== Phax Phosphorylated adapter RNA export protein, Rattus norvegicus [Q63068] ==

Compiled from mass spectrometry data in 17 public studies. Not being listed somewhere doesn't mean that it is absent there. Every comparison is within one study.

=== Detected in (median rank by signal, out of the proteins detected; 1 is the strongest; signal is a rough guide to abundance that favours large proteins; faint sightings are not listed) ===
  heart primordium [#1400 of 7200 (1 study)]
  INS-1 832/13 cells [#1200 of 3200 (1 study)]
  primitive heart tube [#2300 of 7100 (1 study)]
  PC12 cells [#2000 of 3900 (1 study)]
  cultured neuronal cells [#2600 of 6300 (1 study)]
  astrocytes [#2100 of 3700 (1 study)]
  thymus [#2300 of 3800 (1 study)]
  INS-1E cells [#3900 of 10000 (1 study)]
  INS-1 cells [#2900 of 5000 (1 study)]
  cardiomyocytes [#2700 of 4000 (1 study)]
  neurointermediate lobe of pituitary [#3800 of 7400 (2 studies, 3400 to 4200)]
  NR8383 cells [#4000 of 6000 (1 study)]
  kidney [#4600 of 7600 (2 studies, 4200 to 5000)]
  hippocampus [#5200 of 8500 (2 studies)]

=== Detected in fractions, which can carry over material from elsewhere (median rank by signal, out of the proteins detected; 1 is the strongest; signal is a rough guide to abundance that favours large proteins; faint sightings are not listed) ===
  INS-1E cells, cytoplasm [#1800 of 6800 (1 study)]

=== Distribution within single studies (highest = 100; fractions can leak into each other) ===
  fractions of INS-1E cells: cytoplasm 100, whole 28, nucleus 17, membranes 11

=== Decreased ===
  rat INS-1E insulinoma cells; thapsigargin 200 nM (16 h) vs untreated: 1.6-fold (n=2)
  rat INS-1E insulinoma cells; thapsigargin 200 nM (24 h) vs untreated: 1.5-fold (n=2)

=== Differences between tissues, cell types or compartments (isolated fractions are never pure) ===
  Rattus norvegicus INS-1E cells; cytoplasm vs total lysate: 2.5-fold higher (n=3)
  Rattus norvegicus INS-1E cells; membrane fraction vs total lysate: 3.2-fold lower (n=3)
  Rattus norvegicus INS-1E cells; nucleus vs total lysate: 1.7-fold lower (n=3)